**COA6 (Cytochrome c oxidase assembly factor 6 homolog) in Homo sapiens (entries 1 to 285 of 570)**

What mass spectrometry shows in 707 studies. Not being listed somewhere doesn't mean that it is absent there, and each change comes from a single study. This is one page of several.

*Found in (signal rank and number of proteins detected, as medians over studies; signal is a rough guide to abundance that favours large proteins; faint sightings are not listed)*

- A375R cells  no. 740 of 5600 (1 study)
- jejunal enterocytes  no. 830 of 6200 (1 study)
- jejunal mucosa  no. 880 of 6400 (1 study)
- Flp-In 293 cells  no. 1000 of 7700 (1 study)
- HEK293 Flp-In cells  no. 1100 of 8400 (1 study)
- intestine  no. 550 of 2200 (1 study)
- microglia  no. 1000 of 7200 (1 study)
- T-47D cells  no. 770 of 3600 (3 studies, 620 to 2600)
- HPAF-II cells  no. 570 of 1900 (1 study)
- SK-BR-3 cells  no. 900 of 4500 (2 studies, 630 to 1200)
- OVCAR-3 cells  no. 1200 of 7300 (3 studies, 200 to 4300)
- head and neck squamous cell carcinoma tumor  no. 1300 of 9200 (1 study)
- mammary xenograft tumor (Homo sapiens with Mus musculus)  no. 1300 of 8100 (1 study)
- dorsolateral prefrontal cortex  no. 740 of 2800 (1 study)
- H460 cells  no. 970 of 4800 (2 studies, 540 to 1400)
- T-REx-293 cells  no. 1300 of 7100 (2 studies, 550 to 2100)
- CD4+ T cells  no. 1400 of 7700 (2 studies, 1400 to 1500)
- interventricular septum  no. 1200 of 5400 (1 study)
- endometrium  no. 1000 of 4000 (1 study)
- glioblastoma primary cells  no. 920 of 3200 (1 study)
- imBMEP-A cells  no. 970 of 3500 (1 study)
- HMy2.C1R cells  no. 1500 of 7700 (1 study)
- occipital artery  no. 1100 of 4200 (1 study)
- myocardium  no. 1300 of 6000 (1 study)
- RPMI-8226 cells  no. 1400 of 6200 (2 studies, 1200 to 1500)
- jejunal enteroids  no. 1400 of 6700 (1 study)
- AMO-1 cells  no. 1300 of 5300 (1 study)
- HEK293 cells  no. 1400 of 6200 (36 studies, middle half 1000 to 1800)
- chorionic villus  no. 460 of 680 (1 study)
- leukemic stem/progenitor cells  no. 1600 of 7800 (1 study)
- mobilized peripheral blood CD34+ cells  no. 1700 of 8300 (1 study)
- Huh7 cells (Homo sapiens with Poliovirus)  no. 770 of 1800 (1 study)
- Huh7 cells (Homo sapiens with Dengue virus)  no. 780 of 1800 (1 study)
- KMS-34 cells  no. 1300 of 4700 (1 study)
- RC-K8 cells  no. 1600 of 7800 (1 study)
- colon goblet cells  no. 1500 of 6800 (1 study)
- monocyte-derived macrophages  no. 1400 of 5700 (5 studies, 930 to 2800)
- primary hepatocytes  no. 1300 of 4900 (3 studies, 1000 to 1300)
- HEK293T cells  no. 1400 of 5500 (30 studies, middle half 1100 to 1900)
- OCI-AML3 cells  no. 1200 of 4100 (3 studies, 510 to 2600)
- Huh7 xenograft tumor (Homo sapiens with Mus musculus)  no. 1300 of 4400 (1 study)
- MM.1S cells  no. 1500 of 5600 (8 studies, middle half 1200 to 2200)
- SK-N-BE(2)-C cells  no. 1300 of 4700 (1 study)
- motor cortex  no. 1100 of 3000 (1 study)
- heart  no. 1100 of 3100 (4 studies, 780 to 1700)
- induced hepatocytes  no. 1600 of 5900 (1 study)
- Huh7 cells (Homo sapiens with Zika virus)  no. 930 of 1800 (1 study)
- BT-549 cells  no. 1600 of 5400 (2 studies, 680 to 2600)
- lymphoma cell lines  no. 2100 of 9100 (1 study)
- SF188 cells  no. 1200 of 2800 (1 study)
- A549-ACE2 cells (Homo sapiens with Severe acute respiratory syndrome-related coronavirus)  no. 1700 of 5700 (1 study)
- left ventricle  no. 1600 of 5000 (5 studies, 760 to 1900)
- NUGC-4 cells  no. 1100 of 2300 (1 study)
- dermal fibroblasts  no. 1800 of 5800 (3 studies, 1600 to 2800)
- iPSC-derived midbrain dopaminergic neurons  no. 1900 of 6800 (2 studies, 1100 to 2800)
- adipocytes  no. 1400 of 3700 (2 studies, 1200 to 1700)
- SK-N-SH cells (Homo sapiens with Severe acute respiratory syndrome coronavirus 2)  no. 1600 of 4600 (1 study)
- pluripotent stem cells  no. 1800 of 5600 (1 study)
- hippocampus  no. 1600 of 4200 (3 studies, 1300 to 2100)
- K029A cells  no. 1900 of 6300 (1 study)
- OCI-AML2 cells  no. 1800 of 5200 (2 studies, 1700 to 1800)
- BT-474 cells  no. 2200 of 8000 (2 studies, 1500 to 2900)
- THP-1 macrophages  no. 1800 of 5500 (7 studies, 720 to 4200)
- HaCaT cells  no. 1900 of 5800 (3 studies, 1600 to 3700)
- Merkel cell carcinoma xenograft tumor (Homo sapiens with Mus musculus)  no. 2600 of 11000 (1 study)
- skeletal muscle  no. 1300 of 2700 (9 studies, middle half 880 to 1500)
- WM-266-4 cells  no. 1200 of 2500 (1 study)
- H1299 cells  no. 2100 of 7300 (3 studies, 1400 to 3500)
- colorectal adenoma  no. 1800 of 5200 (2 studies, 1400 to 2200)
- mature monocyte-derived dendritic cells  no. 1600 of 3800 (1 study)
- lung adenocarcinoma cells  no. 2100 of 7100 (2 studies, 1800 to 2500)
- K562 cells  no. 2000 of 5900 (16 studies, middle half 1300 to 2600)
- neural progenitor cells  no. 2200 of 7500 (2 studies, 1900 to 2600)
- occipital cortex  no. 1600 of 3800 (1 study)
- HepG2 cells  no. 2100 of 6700 (14 studies, middle half 1600 to 3200)
- Jurkat cells  no. 2000 of 6200 (13 studies, middle half 1600 to 2700)
- myospheres  no. 1300 of 2500 (1 study)
- MCF10A cells  no. 1800 of 4900 (8 studies, middle half 1500 to 2300)
- peripheral blood leukocytes  no. 1700 of 4100 (1 study)
- QH cells  no. 1600 of 3500 (1 study)
- retinal pigment epithelium  no. 2200 of 7100 (1 study)
- iPSC-derived macrophages  no. 1900 of 5300 (3 studies, 1700 to 2800)
- 22Rv1 cells  no. 1900 of 5100 (5 studies, 800 to 4200)
- SK-OV-3 cells  no. 1300 of 2400 (2 studies, 390 to 2200)
- prefrontal cortex  no. 2500 of 8500 (1 study)
- temporal lobe  no. 1600 of 3800 (1 study)
- iPSC-derived retinal pigment epithelium  no. 2300 of 7600 (1 study)
- skeletal muscle myotubes  no. 1600 of 3400 (2 studies, 1400 to 1700)
- transplanted colon organoids  no. 1800 of 4700 (1 study)
- B-ALL cells  no. 1200 of 1800 (1 study)
- H1944 cells  no. 1400 of 2700 (1 study)
- temporal artery  no. 1800 of 4200 (1 study)
- LNCaP cells  no. 2100 of 6100 (6 studies, 920 to 3700)
- diffuse intrinsic pontine glioma cells  no. 1600 of 3300 (1 study)
- A549 cells  no. 2200 of 6300 (20 studies, middle half 1500 to 3100)
- entorhinal cortex  no. 1900 of 4800 (1 study)
- hepatocyte spheroids  no. 1600 of 3400 (2 studies, 1400 to 1800)
- A2780 cells  no. 2200 of 6100 (4 studies, 760 to 2900)
- SW48 cells  no. 1600 of 3400 (1 study)
- HSC-6 cells  no. 1600 of 3200 (1 study)
- cerebral cortex  no. 1900 of 4700 (2 studies, 1700 to 2100)
- BE(2)-C cells  no. 2100 of 5400 (2 studies, 1300 to 2900)
- prostate cancer cells  no. 2600 of 8400 (2 studies, 2200 to 3000)
- LS174T cells  no. 2000 of 4700 (2 studies, 1400 to 2500)
- ileum  no. 1700 of 3500 (1 study)
- kidney cortex  no. 1900 of 4600 (2 studies, 1200 to 2700)
- skeletal muscle fibers  no. 1400 of 2400 (3 studies, 1000 to 1600)
- monocyte-derived mature dendritic cells (Homo sapiens with Human alphaherpesvirus 2)  no. 1800 of 3900 (1 study)
- tumor interstitial fluid  no. 1400 of 2200 (1 study)
- MD55A3 cells  no. 2500 of 7700 (1 study)
- medulla oblongata  no. 1600 of 2900 (1 study)
- colorectal tumor  no. 2300 of 6100 (3 studies, 1800 to 3600)
- parietal cortex  no. 1800 of 3700 (1 study)
- liver  no. 2000 of 4900 (14 studies, middle half 1400 to 2700)
- kidney tubules  no. 2100 of 5000 (1 study)
- granulosa cells  no. 2200 of 5700 (1 study)
- H441 cells  no. 2600 of 7700 (2 studies, 1900 to 3300)
- A549-ACE2 cells (Homo sapiens with Severe acute respiratory syndrome coronavirus 2)  no. 2200 of 5400 (2 studies, 1800 to 2500)
- hematopoietic stem cells  no. 1700 of 3500 (1 study)
- BeWo b30 cells  no. 1900 of 4000 (1 study)
- OCI cells  no. 1600 of 2900 (1 study)
- PANC-1 cells  no. 2500 of 7200 (4 studies, 2200 to 3900)
- CA1 region of hippocampus  no. 2200 of 5300 (1 study)
- HEK293A cells  no. 2000 of 4400 (1 study)
- A549 cells (Homo sapiens with Severe acute respiratory syndrome coronavirus 2)  no. 2000 of 4500 (3 studies, 1500 to 2600)
- A375 cells  no. 2300 of 6100 (11 studies, middle half 1200 to 3300)
- hepatocytes  no. 1800 of 3800 (6 studies, 1200 to 2500)
- NCI-H1975 cells  no. 2700 of 7900 (1 study)
- SIG-M5 cells  no. 2300 of 5800 (1 study)
- anterior lens capsule  no. 2200 of 5500 (1 study)
- A549-ACE2 cells  no. 2200 of 5400 (2 studies, 1800 to 2600)
- 293T cells (Homo sapiens with Severe acute respiratory syndrome coronavirus 2)  no. 2600 of 7600 (1 study)
- right atrium  no. 2200 of 5200 (2 studies, 2100 to 2300)
- THP-1 cells  no. 1900 of 4000 (13 studies, middle half 1600 to 3300)
- Huh7 cells (Homo sapiens with Severe acute respiratory syndrome coronavirus 2)  no. 2300 of 5900 (2 studies, 2200 to 2400)
- NB1 cells  no. 2800 of 8300 (2 studies, 2000 to 3500)
- cholangiocytes  no. 2600 of 7500 (1 study)
- QBI-293 cells  no. 2500 of 7000 (1 study)
- EA.hy926 cells  no. 2700 of 7900 (2 studies, 1700 to 3600)
- prostate cancer organoids  no. 2600 of 7100 (1 study)
- Huh7 cells  no. 2600 of 7400 (9 studies, middle half 2200 to 3000)
- liver metastasis  no. 2600 of 7000 (1 study)
- left atrium  no. 2200 of 5300 (1 study)
- HepaRG cells  no. 1400 of 2200 (2 studies, 1400 to 1500)
- amniotic fluid cells  no. 1600 of 2700 (1 study)
- CD34+ hematopoietic stem/progenitor cells  no. 2600 of 7000 (1 study)
- heart left ventricle  no. 1700 of 3100 (5 studies, 1200 to 2400)
- high-grade glioma  no. 2100 of 4600 (1 study)
- OPM-2 cells  no. 2800 of 8100 (1 study)
- HK-2 cells (Homo sapiens with Severe acute respiratory syndrome coronavirus 2)  no. 2000 of 4300 (1 study)
- pancreatic cancer cells  no. 2600 of 7000 (2 studies, 1900 to 3300)
- SCC-25 cells  no. 1800 of 3300 (1 study)
- hippocampal graft (Homo sapiens with Mus musculus)  no. 2800 of 7600 (1 study)
- CD4+CCR6+ T cells  no. 2200 of 5000 (1 study)
- cardiac microtissues  no. 1700 of 2800 (1 study)
- EBC-1 cells  no. 2200 of 5000 (2 studies, 1400 to 3100)
- CD4+ CAR-T cells  no. 2300 of 5100 (1 study)
- breast tumor  no. 2200 of 4600 (3 studies, 1100 to 3300)
- MIA PaCa-2 cells  no. 2500 of 6100 (8 studies, middle half 2000 to 3100)
- 293T cells  no. 2400 of 5400 (2 studies, 2000 to 2700)
- perirhinal cortex  no. 2300 of 4900 (1 study)
- AC16 cells  no. 2600 of 6500 (2 studies, 2400 to 2800)
- lung endothelial cells  no. 3000 of 8500 (1 study)
- iPSC-derived midbrain progenitor cells  no. 2600 of 6700 (1 study)
- HEL cells  no. 2400 of 5500 (1 study)
- BT-20 cells  no. 2900 of 8100 (1 study)
- U1 cells (Homo sapiens with Human immunodeficiency virus 1)  no. 2600 of 6400 (1 study)
- soleus muscle  no. 2500 of 5800 (1 study)
- lymphoblastoid cells  no. 1700 of 2700 (1 study)
- aortic endothelial cells  no. 3000 of 8600 (1 study)
- DKFZ-BT40 cells  no. 2400 of 5600 (1 study)
- bone marrow plasma cells  no. 2300 of 4900 (2 studies, 2000 to 2600)
- ascending colon  no. 1600 of 2300 (1 study)
- blood outgrowth endothelial cells  no. 3000 of 8300 (1 study)
- T24 cells  no. 2900 of 7700 (2 studies, 2400 to 3400)
- pancreatic ductal adenocarcinoma xenograft (Homo sapiens with Mus musculus)  no. 1700 of 2800 (1 study)
- SUP-T1 cells  no. 1700 of 2700 (2 studies, 1300 to 2100)
- 1BR3-hTERT cells  no. 2800 of 7400 (1 study)
- Caki-1 cells  no. 1900 of 3400 (1 study)
- exocrine pancreas  no. 2500 of 5800 (2 studies, 1600 to 3400)
- DKFZ-BT66 cells  no. 2500 of 5700 (1 study)
- LGG275 astrocytoma cells  no. 2400 of 5300 (1 study)
- U251 cells  no. 2500 of 5400 (3 studies, 2300 to 3600)
- RKO cells  no. 2800 of 7000 (3 studies, 2500 to 3300)
- Kasumi-1 cells  no. 2200 of 4200 (3 studies, 700 to 3400)
- monocyte-derived mature dendritic cells  no. 2100 of 3900 (1 study)
- OCI-AML5 cells  no. 2600 of 5900 (1 study)
- frontal cortex  no. 2100 of 3900 (4 studies, 1500 to 2200)
- ovarian tumor  no. 2900 of 7300 (3 studies, 2100 to 3200)
- liver endothelial cells  no. 3100 of 8400 (1 study)
- A549 cells (Homo sapiens with Human adenovirus C serotype 5)  no. 2500 of 5600 (1 study)
- MCF-7 cells  no. 2500 of 5400 (14 studies, middle half 1900 to 3100)
- MV4-11 cells  no. 2600 of 6000 (5 studies, 430 to 4400)
- LM3 cells  no. 2500 of 5300 (1 study)
- NCI-H929 cells  no. 3100 of 8500 (1 study)
- mature monocyte-derived dendritic cells (Homo sapiens with human herpesvirus 2)  no. 2100 of 3800 (1 study)
- HAP1 cells  no. 2900 of 7100 (7 studies, 2000 to 3800)
- intrahepatic cholangiocarcinoma cell lines  no. 1800 of 2700 (1 study)
- A549-hACE2 cells  no. 2800 of 6700 (1 study)
- endothelial colony forming cells  no. 3100 of 8300 (1 study)
- skin  no. 2300 of 4400 (2 studies, 1700 to 2800)
- SK-N-SH cells (Homo sapiens with West Nile virus)  no. 1900 of 3200 (1 study)
- RCC4 cells  no. 2700 of 6300 (1 study)
- SNU-387 cells  no. 2700 of 6300 (2 studies, 2400 to 3000)
- acute myeloid leukemia cells  no. 2300 of 4300 (1 study)
- trophectoderm-like cells  no. 3200 of 8600 (1 study)
- colon organoids  no. 3000 of 7500 (1 study)
- T cells  no. 2200 of 4100 (4 studies, 1500 to 2900)
- C3A cells  no. 2000 of 3400 (1 study)
- SK-N-SH cells  no. 2000 of 3300 (1 study)
- memory T cells  no. 2600 of 5500 (1 study)
- OE33 cells  no. 2100 of 3700 (1 study)
- DLD-1 cells  no. 2400 of 4600 (5 studies, 1500 to 3100)
- lung microvascular endothelial cells  no. 2400 of 4600 (1 study)
- A549-hACE2 cells (Homo sapiens with Severe acute respiratory syndrome coronavirus 2)  no. 2900 of 6700 (1 study)
- KURAMOCHI cells  no. 2500 of 5100 (1 study)
- brain endothelial cells  no. 3200 of 8500 (1 study)
- differentiated neural progenitor cells  no. 2700 of 5900 (1 study)
- colon cancer cells  no. 2700 of 6100 (1 study)
- HUVEC-CS cells  no. 2700 of 5900 (1 study)
- SK-N-SH cells (Homo sapiens with Japanese encephalitis virus)  no. 2000 of 3200 (1 study)
- A1847 cells  no. 2300 of 4400 (1 study)
- skin fibroblasts  no. 2400 of 4500 (3 studies, 1600 to 2600)
- ACHN cells  no. 2100 of 3400 (1 study)
- thymus  no. 2000 of 3100 (1 study)
- U-87 MG cells  no. 2700 of 5700 (2 studies, 1800 to 3600)
- alveolar type 2 epithelial cells  no. 1800 of 2600 (1 study)
- synovial fibroblasts  no. 2800 of 6000 (1 study)
- Huh-7 Lunet cells  no. 1800 of 2700 (1 study)
- hTERT RPE-1 cells  no. 3000 of 7100 (3 studies, 2400 to 4900)
- esophagus  no. 2800 of 5900 (2 studies, 2300 to 3200)
- cerebellum  no. 2100 of 3300 (2 studies, 2000 to 2200)
- A549 cells (Homo sapiens with Simian adenovirus Y25 with Severe acute respiratory syndrome coronavirus 2)  no. 2900 of 6400 (1 study)
- keratinocytes  no. 2300 of 4300 (1 study)
- iPSC-derived cardiomyocytes  no. 3400 of 8800 (2 studies, 2300 to 4400)
- IMR-32 cells  no. 2000 of 3200 (1 study)
- NT2-D1 cells  no. 2500 of 4800 (1 study)
- epidermis of skin equivalent  no. 2200 of 3700 (1 study)
- HEK293T cells (Homo sapiens with Severe acute respiratory syndrome coronavirus 2)  no. 2600 of 5200 (1 study)
- cardiac endothelial cells  no. 3300 of 8400 (1 study)
- melanoma cells  no. 2800 of 6100 (2 studies, 2700 to 3000)
- honeycomb cyst airway  no. 2200 of 3500 (1 study)
- AsPC-1 cells  no. 3000 of 6700 (1 study)
- A431 cells  no. 3200 of 8000 (2 studies, 1900 to 4600)
- skin organoid epidermis  no. 3100 of 7100 (1 study)
- VL-17A cells  no. 2800 of 6100 (1 study)
- LP-1 cells  no. 3300 of 8100 (1 study)
- kidney tubulointerstitium  no. 3000 of 6800 (1 study)
- MelJuSo cells  no. 3000 of 6700 (1 study)
- NBL-S cells  no. 2300 of 3900 (1 study)
- RH36 cells  no. 2400 of 4300 (1 study)
- Huh7 cells (Homo sapiens with SARS coronavirus)  no. 2900 of 6500 (1 study)
- induced pluripotent stem cells  no. 3200 of 7500 (10 studies, middle half 3100 to 4500)
- chronic lymphocytic leukemia cells  no. 2300 of 4000 (2 studies, 2100 to 2600)
- MDA-MB-231 cells  no. 2800 of 5700 (15 studies, middle half 2200 to 3400)
- HT-29 cells  no. 3200 of 7500 (5 studies, 2200 to 4500)
- placental villi (Homo sapiens with Zika virus)  no. 2100 of 3200 (1 study)
- kidney endothelial cells  no. 3400 of 8500 (1 study)
- regulatory T cells  no. 2100 of 3100 (1 study)
- epithelial cells  no. 2000 of 2900 (1 study)
- RD cells  no. 3200 of 7700 (2 studies, 2800 to 3700)
- monocyte-derived mature dendritic cells (Homo sapiens with Human alphaherpesvirus 1)  no. 2300 of 3900 (1 study)
- PLB-985 cells  no. 2800 of 5900 (1 study)
- SW480 cells  no. 3100 of 7200 (6 studies, 2700 to 3900)
- WM239A cells  no. 3100 of 7200 (1 study)
- monocytes  no. 2300 of 3900 (1 study)
- brain  no. 2500 of 4700 (3 studies, 1300 to 3900)
- KM12 cells  no. 3100 of 6700 (1 study)
- HL-60 cells  no. 2700 of 5400 (5 studies, 460 to 3900)
- proximal tubular epithelial cells  no. 3000 of 6400 (1 study)
- N/TERT-1 keratinocytes  no. 3100 of 6900 (1 study)
- activated CD4+ T cells  no. 2200 of 3400 (1 study)
- U937 cells  no. 2800 of 5400 (6 studies, 1700 to 3500)
- HUVEC  no. 3500 of 8500 (3 studies, 3100 to 3700)
- NCI-H2030 cells  no. 3400 of 7900 (1 study)
- cerebral organoids  no. 3300 of 7500 (3 studies, 2100 to 3300)
- PC-3 cells  no. 3300 of 7600 (3 studies, 2100 to 4300)
- embryonic stem cells  no. 3500 of 8100 (4 studies, 1100 to 5700)
- naive T cells  no. 2800 of 5400 (1 study)
- H4 cells  no. 2800 of 5100 (1 study)
- HCT116 cells  no. 2900 of 5700 (17 studies, middle half 2200 to 3600)
- MOLM-13 cells  no. 3000 of 5800 (3 studies, 440 to 3300)
- MEG-01 cells  no. 3300 of 7300 (2 studies, 3100 to 3500)
- AML cells  no. 3000 of 6000 (3 studies, 1400 to 3100)
- embryoid bodies  no. 3300 of 7200 (1 study)